BGLU18 – Beta-glucosidase 18 in Oryza sativa [Q7XSK0]

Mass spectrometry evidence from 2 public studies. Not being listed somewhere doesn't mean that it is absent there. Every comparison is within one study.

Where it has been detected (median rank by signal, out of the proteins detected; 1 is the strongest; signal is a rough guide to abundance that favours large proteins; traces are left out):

• seed [#3200 of 6000 (1 study)]
• leaf [#4600 of 7500 (1 study)]

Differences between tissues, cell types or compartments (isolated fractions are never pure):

• Oryza sativa | seed vs leaf | 3.4x higher (n=3)